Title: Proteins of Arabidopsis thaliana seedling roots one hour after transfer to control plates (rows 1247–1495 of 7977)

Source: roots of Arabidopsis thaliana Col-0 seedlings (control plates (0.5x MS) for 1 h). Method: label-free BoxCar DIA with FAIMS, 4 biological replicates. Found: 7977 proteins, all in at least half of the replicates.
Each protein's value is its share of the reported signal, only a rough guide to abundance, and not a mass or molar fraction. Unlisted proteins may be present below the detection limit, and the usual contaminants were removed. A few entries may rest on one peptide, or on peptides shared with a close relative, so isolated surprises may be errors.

gene name,description,abundance (ppm),found in
At2g18690,transmembrane protein,140,4/4
At5g44320,Eukaryotic translation initiation factor 3 subunit 7 (eIF-3),140,4/4
BOU,Mitochondrial carnitine/acylcarnitine carrier-like protein,140,4/4
AAE7,"Acetate/butyrate--CoA ligase AAE7, peroxisomal",140,4/4
VHA-B1,V-type proton ATPase subunit B1,140,4/4
KAT3,Potassium channel KAT3,140,4/4
AGO4,Protein argonaute 4,140,4/4
At4g26910,"Dihydrolipoyllysine-residue succinyltransferase component of 2-oxoglutarate dehydrogenase complex 2, mitochondrial",140,4/4
HXK1,Hexokinase-1,140,4/4
TPC1,Two pore calcium channel protein 1,140,4/4
RPT5B,26S proteasome regulatory subunit 6A homolog B,140,4/4
At4g18930,Cyclic phosphodiesterase,140,4/4
UP3,Stress-response A/B barrel domain-containing protein UP3,140,4/4
BOB1,Protein BOBBER 1,140,4/4
MCM7,DNA replication licensing factor MCM7,140,4/4
At5g46070,Guanylate-binding family protein,140,4/4
PER39,Peroxidase 39,140,4/4
CPSF73-I,Cleavage and polyadenylation specificity factor subunit 3-I,140,4/4
At1g52600,Peptidase S24/S26A/S26B/S26C family protein,140,4/4
At1g66530,"Arginine--tRNA ligase, cytoplasmic",140,4/4
ABCG35,ABC transporter G family member 35,140,4/4
SBT3.6,Subtilisin-like protease SBT3.6,140,3/4
APF2,Aspartyl protease family protein 2,140,4/4
PAB1,Proteasome subunit alpha type-2-A,140,4/4
CAM7/CAM6,Calmodulin-7,140,4/4
UBC36,Ubiquitin-conjugating enzyme E2 36,140,4/4
At2g21250,NAD(P)-linked oxidoreductase superfamily protein,140,4/4
FLA13,Fasciclin-like arabinogalactan protein 13,140,4/4
AT3G08600.1,transmembrane protein%2C putative (DUF1191),140,4/4
At5g19440,NAD(P)-binding Rossmann-fold superfamily protein,140,4/4
NUP93A,Nuclear pore complex protein NUP93A,140,4/4
PDIL2-2,Protein disulfide-isomerase like 2-2,140,4/4
ACO4,1-aminocyclopropane-1-carboxylate oxidase 4,140,4/4
PELPK1,Protein PELPK1,140,4/4
RPS7B,Small ribosomal subunit protein eS7y,140,4/4
GSA2,"Glutamate-1-semialdehyde 2,1-aminomutase 2, chloroplastic",140,4/4
At1g04190,Tetratricopeptide repeat (TPR)-like superfamily protein,140,4/4
GYRBM,"DNA gyrase subunit B, mitochondrial",140,4/4
PCS1,Glutathione gamma-glutamylcysteinyltransferase 1,140,4/4
RTNLB5,Reticulon-like protein B5,140,4/4
TOL1,TOM1-like protein 1,140,4/4
XYLA,Xylose isomerase,140,4/4
SNX1,Sorting nexin 1,140,4/4
NAD-ME1,"NAD-dependent malic enzyme 1, mitochondrial",140,4/4
At1g75220,Sugar transporter ERD6-like 6,140,4/4
MLP165,MLP-like protein 165,140,4/4
ALDH12A1,"Delta-1-pyrroline-5-carboxylate dehydrogenase 12A1, mitochondrial",130,4/4
At1g60710,Probable aldo-keto reductase 4,130,4/4
GLN1-3,Glutamine synthetase cytosolic isozyme 1-3,130,4/4
PAC1,Proteasome subunit alpha type-4-A,130,4/4
SEOA,Protein SIEVE ELEMENT OCCLUSION A,130,4/4
At5g01800,saposin B domain-containing protein,130,4/4
AT1G20880,RNA-binding (RRM/RBD/RNP motifs) family protein,130,4/4
PPC3-1.2,Probable protein phosphatase 2C 20,130,4/4
RD21C,Probable cysteine protease RD21C,130,4/4
UGGT,UDP-glucose:glycoprotein glucosyltransferase,130,4/4
CCT2,T-complex protein 1 subunit beta,130,4/4
ALDH5F1,"Succinate-semialdehyde dehydrogenase, mitochondrial",130,4/4
AT2G39630,Nucleotide-diphospho-sugar transferases superfamily protein,130,4/4
At4g09670,Uncharacterized oxidoreductase At4g09670,130,4/4
CYN,Cyanate hydratase,130,4/4
UCH2,Ubiquitin carboxyl-terminal hydrolase 2,130,4/4
EXO70A1,Exocyst complex component EXO70A1,130,4/4
AT5G47950.1,HXXXD-type acyl-transferase family protein,130,4/4
OTU1,OVARIAN TUMOR DOMAIN-containing deubiquitinating enzyme 1,130,4/4
AT1G50140,P-loop containing nucleoside triphosphate hydrolases superfamily protein,130,4/4
NAP1;2,Nucleosome assembly protein 1;2,130,4/4
VAMP727,Vesicle-associated membrane protein 727,130,4/4
NAA25,N-terminal acetyltransferase B complex auxiliary subunit NAA25,130,4/4
ALEU,Thiol protease aleurain,130,4/4
VHA-B2,V-type proton ATPase subunit B2,130,4/4
CLPP5,"ATP-dependent Clp protease proteolytic subunit 5, chloroplastic",130,4/4
At5g04060,Probable methyltransferase PMT7,130,4/4
CXE18,Probable carboxylesterase 18,130,4/4
At1g30730,Berberine bridge enzyme-like 11,130,4/4
ACP1,"Acyl carrier protein 1, chloroplastic",130,4/4
ACA11,"Putative calcium-transporting ATPase 11, plasma membrane-type",130,4/4
G6PD6,"Glucose-6-phosphate 1-dehydrogenase 6, cytoplasmic",130,4/4
CCH,Copper transport protein CCH,130,4/4
At1g05150,Uncharacterized TPR repeat-containing protein At1g05150,130,4/4
At2g33840,"Tyrosine--tRNA ligase 1, cytoplasmic",130,4/4
LAP2,"Leucine aminopeptidase 2, chloroplastic",130,4/4
CML27,Probable calcium-binding protein CML27,130,4/4
At1g02080,transcription regulator,130,4/4
UXS4,UDP-glucuronic acid decarboxylase 4,130,4/4
RHIP1,RGS1-HXK1-interacting protein 1,130,4/4
NUDT7,Nudix hydrolase 7,130,4/4
CSE,Caffeoylshikimate esterase,130,4/4
HAT,Zinc finger BED domain-containing protein DAYSLEEPER,130,4/4
atpB,"ATP synthase subunit beta, chloroplastic",130,4/4
AMPD,AMP deaminase,130,4/4
RIBA1,"Bifunctional riboflavin biosynthesis protein RIBA 1, chloroplastic",130,4/4
FOX1,Berberine bridge enzyme-like 3,130,4/4
BGLU26,"Beta-glucosidase 26, peroxisomal",130,4/4
PRXIIF,"Peroxiredoxin-2F, mitochondrial",130,4/4
NSP4,Thiohydroximate-O-sulfate sulfur/sulfate-lyase (nitrile-forming) NSP4,130,4/4
SEC6,Exocyst complex component SEC6,130,4/4
At5g20400,2-oxoglutarate (2OG) and Fe(II)-dependent oxygenase superfamily protein,130,4/4
BOB2,Protein BOBBER 2,130,3/4
At3g51730,saposin B domain-containing protein,130,4/4
FAB2,"Stearoyl-[acyl-carrier-protein] 9-desaturase 7, chloroplastic",130,4/4
RH27,DEAD-box ATP-dependent RNA helicase 27,130,4/4
DRT101,Phosphoacetylglucosamine mutase,130,4/4
VHA-D,V-type proton ATPase subunit D,130,4/4
TIF3C1,Eukaryotic translation initiation factor 3 subunit C,130,4/4
CCT7,T-complex protein 1 subunit eta,130,4/4
At4g29680,Alkaline-phosphatase-like family protein,130,4/4
At1g63290,Aldolase-type TIM barrel family protein,130,4/4
At3g02200,Proteasome component (PCI) domain protein,130,4/4
CER3,Very-long-chain aldehyde decarbonylase CER3,130,3/4
SMD3B,Small nuclear ribonucleoprotein SmD3b,130,4/4
At4g01140,transmembrane protein%2C putative (DUF1191),130,4/4
SEC23D,Protein transport protein SEC23 D,130,4/4
RPS12C,Small ribosomal subunit protein eS12y,130,4/4
CLPR3,"ATP-dependent Clp protease proteolytic subunit-related protein 3, chloroplastic",130,4/4
AT1G09850.1,xylem bark cysteine peptidase 3,130,4/4
CGR2,Probable pectin methylesterase CGR2,130,4/4
SCL33,Serine/arginine-rich SC35-like splicing factor SCL33,130,4/4
DIR13,Dirigent protein 13,130,4/4
ELF5A-3,Eukaryotic translation initiation factor 5A-3,130,4/4
U2AF65A,Splicing factor U2af large subunit A,130,4/4
CSN5B,COP9 signalosome complex subunit 5b,130,4/4
AT4G05400,copper ion binding protein,130,4/4
FDH1,"Formate dehydrogenase, chloroplastic/mitochondrial",130,4/4
COG2,Conserved oligomeric Golgi complex subunit 2,130,4/4
COX6B-1,Cytochrome c oxidase subunit 6b-1,130,4/4
PURA,"Adenylosuccinate synthetase, chloroplastic",130,4/4
At5g47890,NADH dehydrogenase [ubiquinone] 1 alpha subcomplex subunit 2,130,4/4
RGGC,RGG repeats nuclear RNA binding protein C,130,4/4
At1g74260,"Probable phosphoribosylformylglycinamidine synthase, chloroplastic/mitochondrial",130,4/4
TET3,Tetraspanin-3,130,4/4
AT4G21570,organic solute transporter ostalpha protein (DUF300),130,4/4
EMB1796,"Pentatricopeptide repeat-containing protein At3g49240, mitochondrial",130,4/4
EMB2731,ER membrane protein complex subunit 8/9 homolog,130,4/4
DJ1D,Protein DJ-1 homolog D,130,4/4
CSY1,"Citrate synthase 1, peroxisomal",130,4/4
MRF3,MA3 DOMAIN-CONTAINING TRANSLATION REGULATORY FACTOR 3,130,4/4
LSM8,Sm-like protein LSM8,130,4/4
UGT75B1,UDP-glycosyltransferase 75B1,130,4/4
HTR4,Histone H3.3,130,4/4
PSAD2/psaD1,"Photosystem I reaction center subunit II-2, chloroplastic",130,4/4
ACC1,Acetyl-CoA carboxylase 1,130,4/4
AT2G35810,ureidoglycolate hydrolase,130,4/4
GRF12,14-3-3-like protein GF14 iota,130,4/4
SYT1,Synaptotagmin-1,130,4/4
PPR336,Small ribosomal subunit protein mS86 (rPPR1),130,4/4
HGO,"Homogentisate 1,2-dioxygenase",130,4/4
AT4G10050,esterase/lipase/thioesterase family protein,130,4/4
AT5G41970.1,Metal-dependent protein hydrolase,130,4/4
AT4G01870,tolB protein-like protein,130,4/4
PAPP5,Serine/threonine-protein phosphatase 5,130,4/4
AUX1,Auxin transporter protein 1,130,4/4
RPL37A/RPL37B/RPL37C,Large ribosomal subunit protein eL37z,130,4/4
At5g16450,Putative 4-hydroxy-4-methyl-2-oxoglutarate aldolase 2,130,4/4
TOM9-2,Mitochondrial import receptor subunit TOM9-2,130,4/4
TMN1,Transmembrane 9 superfamily member 1,130,4/4
HEL,Hevein-like preproprotein,130,4/4
U2A',U2 small nuclear ribonucleoprotein A',120,4/4
NFYC9,Nuclear transcription factor Y subunit C-9,120,4/4
TOL3,TOM1-like protein 3,120,4/4
ERD7,"Protein EARLY-RESPONSIVE TO DEHYDRATION 7, chloroplastic",120,4/4
AT1G51840,kinase-like protein,120,4/4
AT2G25910,3'-5' exonuclease domain-containing protein / K homology domain-containing protein / KH domain-containing protein,120,4/4
AT2G47640,Small nuclear ribonucleoprotein family protein,120,4/4
At4g25680,PPPDE putative thiol peptidase family protein,120,4/4
At2g36290,alpha/beta-Hydrolases superfamily protein,120,4/4
CHI3,Probable chalcone--flavanone isomerase 3,120,4/4
CDI,Protein CDI,120,4/4
LSM4,Sm-like protein LSM4,120,4/4
ND1,NADH-ubiquinone oxidoreductase chain 1,120,4/4
PHB1,"Prohibitin-1, mitochondrial",120,4/4
EXO84B,Exocyst complex component EXO84B,120,4/4
NADP-ME3,NADP-dependent malic enzyme 3,120,4/4
AT1G80500,SNARE-like superfamily protein,120,4/4
PDX12,Pyridoxal 5'-phosphate synthase-like subunit PDX1.2,120,4/4
TIK,TIR domain-containing protein,120,4/4
MPC4,Mitochondrial pyruvate carrier 4,120,4/4
PER17,Peroxidase 17,120,4/4
PSD3,Phosphatidylserine decarboxylase proenzyme 3,120,4/4
PGIC,"Glucose-6-phosphate isomerase, cytosolic",120,4/4
COX1,Cytochrome c oxidase subunit 1,120,4/4
BIG2,Brefeldin A-inhibited guanine nucleotide-exchange protein 2,120,4/4
AT1G12230,Aldolase superfamily protein,120,4/4
At1g23100,GroES-like family protein,120,4/4
AT3G11780,MD-2-related lipid recognition domain-containing protein / ML domain-containing protein,120,4/4
RUS6,Protein root UVB sensitive 6,120,4/4
ACLA-1,ATP-citrate synthase alpha chain protein 1,120,4/4
At4g34920,PLC-like phosphodiesterases superfamily protein,120,4/4
FATA,"Oleoyl-acyl carrier protein thioesterase 1, chloroplastic",120,4/4
At3g26460,Polyketide cyclase/dehydrase and lipid transport superfamily protein,120,4/4
At5g67630,P-loop containing nucleoside triphosphate hydrolases superfamily protein,120,4/4
GAMMACA2,"Gamma carbonic anhydrase 2, mitochondrial",120,4/4
At1g21160,eukaryotic translation initiation factor 2 (eIF-2) family protein,120,4/4
NHL3,NDR1/HIN1-like protein 3,120,4/4
UGT71C5,UDP-glycosyltransferase 71C5,120,4/4
RGGA,RGG repeats nuclear RNA binding protein A,120,4/4
AT1G34350.1,,120,4/4
LPD2,"Dihydrolipoyl dehydrogenase 2, mitochondrial",120,4/4
AT1G18070,Translation elongation factor EF1A/initiation factor IF2gamma family protein,120,4/4
At2g35010,"Thioredoxin O1, mitochondrial",120,4/4
At1g51650,"ATP synthase subunit epsilon, mitochondrial",120,4/4
At2g39420,alpha/beta-Hydrolases superfamily protein,120,4/4
RPS7C,Small ribosomal subunit protein eS7x,120,4/4
RABD2B,Ras-related protein RABD2b,120,4/4
PDR2,Probable manganese-transporting ATPase PDR2,120,4/4
LSM2,Sm-like protein LSM2,120,4/4
UGT71C1,Flavonol 3-O-glucosyltransferase UGT71C1,120,4/4
RSZ22A,Serine/arginine-rich splicing factor RSZ22A,120,4/4
At1g65220,ARM repeat superfamily protein,120,4/4
SRK2D,Serine/threonine-protein kinase SRK2D,120,4/4
At1g19450,Sugar transporter ERD6-like 4,120,4/4
SPMS,Spermine synthase,120,4/4
AT3G07720.1,Galactose oxidase/kelch repeat superfamily protein,120,4/4
CHY1,3-hydroxyisobutyryl-CoA hydrolase 1,120,4/4
At2g40800,import inner membrane translocase subunit,120,4/4
UGT76B1,UDP-glycosyltransferase 76B1,120,4/4
PPC4-2,Probable protein phosphatase 2C 21,120,4/4
At5g23400,Leucine-rich repeat (LRR) family protein,120,4/4
SYNC2,"Asparagine--tRNA ligase, cytoplasmic 2",120,4/4
GPX1,"Phospholipid hydroperoxide glutathione peroxidase 1, chloroplastic",120,4/4
LACS9,"Long chain acyl-CoA synthetase 9, chloroplastic",120,4/4
PER61,Probable peroxidase 61,120,4/4
RER2,"Protein RETICULATA-RELATED 2, chloroplastic",120,4/4
AT4G12510,Bifunctional inhibitor/lipid-transfer protein/seed storage 2S albumin superfamily protein,120,4/4
ABC1,"Protein ABC transporter 1, mitochondrial",120,4/4
At4g23680,Polyketide cyclase/dehydrase and lipid transport superfamily protein,120,4/4
At3g22850,aluminum induced protein with YGL and LRDR motifs,120,4/4
PGL4,Probable 6-phosphogluconolactonase 4,120,4/4
BFRUCT4,"Acid beta-fructofuranosidase 4, vacuolar",120,4/4
CDKA-1,Cyclin-dependent kinase A-1,120,4/4
ISU1,Iron-sulfur cluster assembly protein 1,120,4/4
EIF4G,Eukaryotic translation initiation factor 4G,120,4/4
CBSCBS2,SNF1-related protein kinase regulatory subunit gamma-1-like,120,4/4
AT5G04420,Galactose oxidase/kelch repeat superfamily protein,120,4/4
VPS26A,Vacuolar protein sorting-associated protein 26A,120,4/4
At2g44310,Calcium-binding EF-hand family protein,120,4/4
TSN2,Ribonuclease TUDOR 2,120,4/4
LACS8,Long chain acyl-CoA synthetase 8,120,4/4
BGLU46,Beta-glucosidase 46,120,4/4
CAR10,Protein C2-DOMAIN ABA-RELATED 10,120,4/4
At3g47590,alpha/beta-Hydrolases superfamily protein,120,4/4
AT2G36885,translation initiation factor,120,4/4
At2g27140,HSP20-like chaperones superfamily protein,120,4/4
CLPP6,"ATP-dependent Clp protease proteolytic subunit 6, chloroplastic",120,4/4
HS1,Stress-response A/B barrel domain-containing protein HS1,120,4/4
At2g39960,Signal peptidase complex subunit 2,120,4/4
RBCS-1A,"Ribulose bisphosphate carboxylase small subunit 1A, chloroplastic",120,4/4
At2g03510,SPFH/Band 7/PHB domain-containing membrane-associated protein family,120,4/4
UGT73B1,UDP-glycosyltransferase 73B1,120,4/4